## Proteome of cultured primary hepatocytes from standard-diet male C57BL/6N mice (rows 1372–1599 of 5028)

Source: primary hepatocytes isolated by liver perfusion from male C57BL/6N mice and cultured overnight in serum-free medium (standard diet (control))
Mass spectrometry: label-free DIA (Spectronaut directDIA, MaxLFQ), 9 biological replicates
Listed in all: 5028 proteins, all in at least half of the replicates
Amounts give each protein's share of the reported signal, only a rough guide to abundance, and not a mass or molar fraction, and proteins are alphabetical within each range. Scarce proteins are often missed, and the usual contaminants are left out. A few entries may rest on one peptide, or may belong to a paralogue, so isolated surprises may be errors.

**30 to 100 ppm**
symbol	accession	description
Abcb7	Q61102	Iron-sulfur clusters transporter ABCB7, mitochondrial
Abcc2	Q8VI47	ATP-binding cassette sub-family C member 2
Acnat2	Q8BGG9	Acyl-coenzyme A amino acid N-acyltransferase 2
Acot4	Q8BWN8	Peroxisomal succinyl-coenzyme A thioesterase
Acp6	Q8BP40	Lysophosphatidic acid phosphatase type 6
Acsf3	Q3URE1	Malonate--CoA ligase ACSF3, mitochondrial
Acy1	A0A0R4J050	N-acyl-aliphatic-L-amino acid amidohydrolase
Agpat3	Q9D517	1-acyl-sn-glycerol-3-phosphate acyltransferase gamma
Ak4	Q9WUR9	Adenylate kinase 4, mitochondrial
Ambp	Q07456	Protein AMBP
Anxa11	P97384	Annexin A11
Ap1m1	P35585	AP-1 complex subunit mu-1
Ap3b1	Q9Z1T1	AP-3 complex subunit beta-1
Arf5	P84084	ADP-ribosylation factor 5
Arpc5l	Q9D898	Actin-related protein 2/3 complex subunit 5-like protein
As3mt	Q91WU5	Arsenite methyltransferase
Asgr1	P34927	Asialoglycoprotein receptor 1
Aspg	A0JNU3	60 kDa lysophospholipase
Atl3	Q91YH5	Atlastin-3
Atp5pf	P97450	ATP synthase peripheral stalk subunit F6, mitochondrial
Atp6v0d1	P51863	V-type proton ATPase subunit d 1
Bax	Q07813	Apoptosis regulator BAX
Bin1	A0A3Q4EBK4	Bridging integrator 1
Cab39	Q06138	Calcium-binding protein 39
Capn2	O08529	Calpain-2 catalytic subunit
Cd68	P31996	Macrosialin
Cdh1	P09803	Cadherin-1
Ces2g	E9PV38	Carboxylic ester hydrolase
Chmp4b	Q9D8B3	Charged multivesicular body protein 4b
Clpx	Q9JHS4	ATP-dependent clpX-like chaperone, mitochondrial
Colgalt1	Q8K297	Procollagen galactosyltransferase 1
Copz1	P61924	Coatomer subunit zeta-1
Coro1b	Q9WUM3	Coronin-1B
Csnk2a1	Q60737	Casein kinase II subunit alpha
Ctnnb1	Q02248	Catenin beta-1
Ctsc	P97821	Dipeptidyl peptidase 1
Ctsf	Q9R013	Cathepsin F
Ctsh	P49935	Pro-cathepsin H
Cxadr	P97792	Coxsackievirus and adenovirus receptor homolog
Cyp2c55	Q9D816	Cytochrome P450 2C55
Cyp2j5	O54749	Cytochrome P450 2J5
Cyp4a12a	Q91WL5	Cytochrome P450 4A12A
Dcps	Q9DAR7	m7GpppX diphosphatase
Dgki	D3YWQ0	Diacylglycerol kinase iota
Dhrs7b	Q99J47	Dehydrogenase/reductase SDR family member 7B
Dhtkd1	A2ATU0	2-oxoadipate dehydrogenase complex component E1
Dnajc11	Q5U458	DnaJ homolog subfamily C member 11
Dnm2	P39054	Dynamin-2
Ech1	O35459	Delta(3,5)-Delta(2,4)-dienoyl-CoA isomerase, mitochondrial
Edf1	Q9JMG1	Endothelial differentiation-related factor 1
Ehd3	Q9QXY6	EH domain-containing protein 3
Eif2a	Q8BJW6	Eukaryotic translation initiation factor 2A
Eif3i	Q9QZD9	Eukaryotic translation initiation factor 3 subunit I
Eif3k	Q9DBZ5	Eukaryotic translation initiation factor 3 subunit K
Eif4g2	Q62448	Eukaryotic translation initiation factor 4 gamma 2
Elavl1	P70372	ELAV-like protein 1
Emc1	Q8C7X2	ER membrane protein complex subunit 1
Emc6	Q9CQW0	ER membrane protein complex subunit 6
Emc7	Q9EP72	Endoplasmic reticulum membrane protein complex subunit 7
Eml2	Q7TNG5	Echinoderm microtubule-associated protein-like 2
Ergic1	Q9DC16	Endoplasmic reticulum-Golgi intermediate compartment protein 1
Erlin2	Q8BFZ9	Erlin-2
F10	O88947	Coagulation factor X
F2	P19221	Prothrombin
Fabp2	P55050	Fatty acid-binding protein, intestinal
Fabp4	P04117	Fatty acid-binding protein, adipocyte
Faf2	Q3TDN2	FAS-associated factor 2
FAM120A	Q6A0A9	Constitutive coactivator of PPAR-gamma-like protein 1
Fdxr	Q61578	NADPH:adrenodoxin oxidoreductase, mitochondrial
Fxr2	Q6P5B5	FMR1 autosomal homolog 2
Fxyd1	Q9Z239	Phospholemman
Gapvd1	Q6PAR5	GTPase-activating protein and VPS9 domain-containing protein 1
Gart	Q64737	Trifunctional purine biosynthetic protein adenosine-3
Gck	P52792	Hexokinase-4
Gda	Q9R111	Guanine deaminase
Gdi1	P50396	Rab GDP dissociation inhibitor alpha
Ghitm	Q91VC9	Growth hormone-inducible transmembrane protein
Glb1	P23780	Beta-galactosidase
Gmppb	Q8BTZ7	Mannose-1-phosphate guanylyltransferase catalytic subunit beta
Gnaq	P21279	Guanine nucleotide-binding protein G(q) subunit alpha
Gpd1l	Q3ULJ0	Glycerol-3-phosphate dehydrogenase 1-like protein
Gphn	Q8BUV3	Gephyrin
Gstm7	Q80W21	Glutathione S-transferase Mu 7
H1-0	P10922	Histone H1.0
H1-3	P43277	Histone H1.3
Hdhd2	Q3UGR5	Haloacid dehalogenase-like hydrolase domain-containing protein 2
Hdhd5	Q91WM2	Haloacid dehalogenase-like hydrolase domain-containing 5
Hspa1b/Hspa1a	P17879	Heat shock 70 kDa protein 1B
Hspa1l	P16627	Heat shock 70 kDa protein 1-like
Idh3b	Q91VA7	Isocitrate dehydrogenase [NAD] subunit, mitochondrial
Idh3g	P70404	Isocitrate dehydrogenase [NAD] subunit gamma 1, mitochondrial
Idi1	P58044	Isopentenyl-diphosphate Delta-isomerase 1
Ido2	Q8R0V5	Indoleamine 2,3-dioxygenase 2
Ifi35	Q9D8C4	Interferon-induced 35 kDa protein homolog
Ifi47	Q61635	GTP-binding protein
Ilk	O55222	Scaffold protein ILK
Isoc2b	Q9DCC7	Isochorismatase domain-containing protein 2B
Itpa	Q9D892	Inosine triphosphate pyrophosphatase
Lpp	Q8BFW7	Lipoma-preferred partner homolog
Lypla2	Q9WTL7	Acyl-protein thioesterase 2
Man2b2	O54782	Epididymis-specific alpha-mannosidase
Manba	A0A0R4J092	Beta-mannosidase
Map1lc3b	Q9CQV6	Microtubule-associated protein 1 light chain 3 beta
Mat2b	Q99LB6	Methionine adenosyltransferase 2 subunit beta
Memo1	Q91VH6	Protein MEMO1
Metap1	Q8BP48	Methionine aminopeptidase 1
Mfn2	Q80U63	Mitofusin-2
Mgat2	Q921V5	Alpha-1,6-mannosyl-glycoprotein 2-beta-N-acetylglucosaminyltransferase
Mia3	A0A0R4J2D3	Transport and Golgi organization protein 1 homolog
Mix23	Q8R3Q6	Protein MIX23
Mocos	Q14CH1	Molybdenum cofactor sulfurase
Mocs1	Q5RKZ7	Molybdenum cofactor biosynthesis protein 1
Mprip	Q5SWZ5	Myosin phosphatase Rho-interacting protein
Mri1	Q9CQT1	Methylthioribose-1-phosphate isomerase
Mrps21	P58059	Small ribosomal subunit protein bS21m
mt-Co3	P00416	Cytochrome c oxidase subunit 3
Mtfp1	Q9CRB8	Mitochondrial fission process protein 1
Mup14	B8JI96	Major urinary protein 14
Mybbp1a	Q7TPV4	Myb-binding protein 1A
Myo18a	Q9JMH9	Unconventional myosin-XVIIIa
Naa15	G3X8Y3	N(alpha)-acetyltransferase 15, NatA auxiliary subunit
Napsa	O09043	Napsin-A
Nat2	P50295	Arylamine N-acetyltransferase 2
Naxd	Q9CZ42	ATP-dependent (S)-NAD(P)H-hydrate dehydratase
Ndufb1	P0DN34	NADH dehydrogenase [ubiquinone] 1 beta subcomplex subunit 1
Npepps	Q11011	Puromycin-sensitive aminopeptidase
Nras	P08556	GTPase NRas
Nsfl1c	Q9CZ44	NSFL1 cofactor p47
Nudc	O35685	Nuclear migration protein nudC
Nudt5	Q9JKX6	ADP-sugar pyrophosphatase
Ostc	Q78XF5	Oligosaccharyltransferase complex subunit OSTC
Otub1	Q7TQI3	Ubiquitin thioesterase OTUB1
Oxsr1	Q6P9R2	Serine/threonine-protein kinase OSR1
Pacsin3	Q99JB8	Protein kinase C and casein kinase II substrate protein 3
Pafah1b1	P63005	Platelet-activating factor acetylhydrolase IB subunit beta
Pafah2	Q8VDG7	Platelet-activating factor acetylhydrolase 2, cytoplasmic
Palld	Q9ET54	Palladin
Pals2	Q9JLB0	Protein PALS2
Parp3	Q3ULW8	Protein mono-ADP-ribosyltransferase PARP3
Parp4	E9PYK3	Protein mono-ADP-ribosyltransferase PARP4
Parp9	Q8CAS9	Protein mono-ADP-ribosyltransferase PARP9
Pcbd2	A0A0R4J1R7	4a-hydroxytetrahydrobiopterin dehydratase
Pdap1	Q3UHX2	28 kDa heat- and acid-stable phosphoprotein
Pdxdc1	A0A0R4J034	Pyridoxal-dependent decarboxylase domain-containing protein 1
Pdzk1	Q9JIL4	Na(+)/H(+) exchange regulatory cofactor NHE-RF3
Pex6	Q99LC9	Peroxisomal ATPase PEX6
Pgm3	Q9CYR6	Phosphoacetylglucosamine mutase
Plbd1	Q8VCI0	Phospholipase B-like 1
Ppcs	Q8VDG5	Phosphopantothenate--cysteine ligase
Ppp1r7	Q3UM45	Protein phosphatase 1 regulatory subunit 7
Prep	Q9QUR6	Prolyl endopeptidase
Prpsap1	Q9D0M1	Phosphoribosyl pyrophosphate synthase-associated protein 1
Prrc1	Q3UPH1	Protein PRRC1
Psat1	Q99K85	Phosphoserine aminotransferase
Psmd4	O35226	26S proteasome non-ATPase regulatory subunit 4
Ptcd3	Q14C51	Small ribosomal subunit protein mS39
Ptgr2	Q8VDQ1	Prostaglandin reductase 2
Ptma	P26350	Prothymosin alpha
Puf60	Q3UEB3	Poly(U)-binding-splicing factor PUF60
Pycr3	Q9DCC4	Pyrroline-5-carboxylate reductase 3
Pygb	Q8CI94	Glycogen phosphorylase, brain form
Rbm39	Q8VH51	RNA-binding protein 39
Rdh16f2	Q8K3M1	Cis-retinol/3alpha hydroxysterol short-chain dehydrogenase-like protein
Rela	Q04207	Transcription factor p65
Rhpn2	Q8BWR8	Rhophilin-2
Rnpep	Q8VCT3	Aminopeptidase B
Rpap1	Q80TE0	RNA polymerase II-associated protein 1
Rpl36a	P83882	Large ribosomal subunit protein eL42
Rpl37a	P61514	Large ribosomal subunit protein eL43
S2bpcox16	E9PVN6	Cytochrome c oxidase assembly protein COX16 homolog, mitochondrial
Scarb1	Q61009	Scavenger receptor class B member 1
Sdhd	Q9CXV1	Succinate dehydrogenase [ubiquinone] cytochrome b small subunit, mitochondrial
Sephs1	Q8BH69	Selenide, water dikinase 1
Septin7	O55131	Septin-7
Septin9	Q80UG5	Septin-9
Serpina3n	G3X8T9	Serine (or cysteine) peptidase inhibitor, clade A, member 3N
Sgpl1	Q8R0X7	Sphingosine-1-phosphate lyase 1
Sigmar1	O55242	Sigma non-opioid intracellular receptor 1
Slc38a3	Q9DCP2	Sodium-coupled neutral amino acid transporter 3
Slc3a2	P10852	Amino acid transporter heavy chain SLC3A2
Slco1b2	Q9JJL3	Solute carrier organic anion transporter family member 1B2
Smarcd2	Q99JR8	SWI/SNF-related matrix-associated actin-dependent regulator of chromatin subfamily D member 2
Snrpd1	P62315	Small nuclear ribonucleoprotein Sm D1
Snrpg	P62309	Small nuclear ribonucleoprotein G
Snx1	Q9WV80	Sorting nexin-1
Soat2	O88908	Sterol O-acyltransferase 2
Sod1	P08228	Superoxide dismutase [Cu-Zn]
Spcs1	A0A2I3BRW0	Signal peptidase complex subunit 1
Spryd4	Q91WK1	SPRY domain-containing protein 4
Sptbn1	Q62261	Spectrin beta chain, non-erythrocytic 1
Srp14	P16254	Signal recognition particle 14 kDa protein
Srp72	F8VQC1	Signal recognition particle subunit SRP72
Srp9	P49962	Signal recognition particle 9 kDa protein
Srpra	Q9DBG7	Signal recognition particle receptor subunit alpha
Srprb	P47758	Signal recognition particle receptor subunit beta
Srrt	Q99MR6	Serrate RNA effector molecule homolog
Ssb	P32067	Lupus La protein homolog
Stat1	A0A087WSP5	Signal transducer and activator of transcription
Stx4	P70452	Syntaxin-4
Taco1	Q8K0Z7	Translational activator of cytochrome c oxidase 1
Tax1bp3	Q9DBG9	Tax1-binding protein 3
Tbl2	Q9R099	Transducin beta-like protein 2
Timm17b	Q9Z0V7	Mitochondrial import inner membrane translocase subunit Tim17-B
Timm22	Q9CQ85	Mitochondrial import inner membrane translocase subunit Tim22
Timm8a2/Timm8a1	Q4FZG7	Putative mitochondrial import inner membrane translocase subunit Tim8 A-B
Tjp2	Q9Z0U1	Tight junction protein 2
Tm9sf3	Q9ET30	Transmembrane 9 superfamily member 3
Tmco1	Q921L3	Calcium load-activated calcium channel
Tmed2	Q9R0Q3	Transmembrane emp24 domain-containing protein 2
Tmem11	Q8BK08	Transmembrane protein 11, mitochondrial
Tmem126a	Q9D8Y1	Transmembrane protein 126A
Tmem135	Q9CYV5	Transmembrane protein 135
Tmem30a	Q8VEK0	Cell cycle control protein 50A
Tnks1bp1	P58871	182 kDa tankyrase-1-binding protein
Tnpo1	Q8BFY9	Transportin-1
Tubb3	Q9ERD7	Tubulin beta-3 chain
Txndc12	Q9CQU0	Thioredoxin domain-containing protein 12
Txnrd2	Q9JLT4	Thioredoxin reductase 2, mitochondrial
Uap1l1	Q3TW96	UDP-N-acetylhexosamine pyrophosphorylase-like protein 1
Ubap2l	Q80X50	Ubiquitin-associated protein 2-like
Ube2m	P61082	NEDD8-conjugating enzyme Ubc12
Ufc1	Q9CR09	Ubiquitin-fold modifier-conjugating enzyme 1
Umps	P13439	Uridine 5'-monophosphate synthase
Usp10	P52479	Ubiquitin carboxyl-terminal hydrolase 10
Usp12	Q9D9M2	Ubiquitin carboxyl-terminal hydrolase 12
Vps4b	P46467	Vacuolar protein sorting-associated protein 4B
Ywhae	P62259	14-3-3 protein epsilon
Ywhaq	P68254	14-3-3 protein theta